# Left versus right ventricular myocardium in human end-stage ischaemic cardiomyopathy: targeted polar metabolites

Ischaemic cardiomyopathy is heart failure that follows coronary artery disease and myocardial infarction, and it mainly damages the left ventricle. Samples of left (anterior wall) and right (lateral wall) ventricular muscle were taken from explanted hearts at transplantation, avoiding visible scar. Organic acids, sugar phosphates and nucleotides were measured by targeted LC-MS/MS.

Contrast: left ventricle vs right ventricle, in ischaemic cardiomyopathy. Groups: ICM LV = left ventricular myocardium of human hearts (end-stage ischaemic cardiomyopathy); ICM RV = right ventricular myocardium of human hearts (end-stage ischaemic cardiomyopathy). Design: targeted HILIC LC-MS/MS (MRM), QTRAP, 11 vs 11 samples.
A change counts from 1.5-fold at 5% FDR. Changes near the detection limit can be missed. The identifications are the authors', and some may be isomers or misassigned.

Of 41 compounds compared, 2 were higher and none lower in “ICM LV” than in “ICM RV”.

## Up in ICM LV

| compound | fold change | consistent replicates | q |
| --- | --- | --- | --- |
| 2-Hydroxyglutaric acid | 1.5× | 11/11 | 0.007 |
| 2-Hydroxy-2-methylbutyric acid | 1.5× | 11/11 | 0.04 |

Two small hydroxy acids are higher in the left ventricle: 2-hydroxyglutaric acid and 2-hydroxy-2-methylbutyric acid. 2-Hydroxyglutarate can be produced from 2-oxoglutarate when oxygen is scarce. Both ventricles were diseased in these hearts, and visible scar was avoided when sampling infarct-affected areas.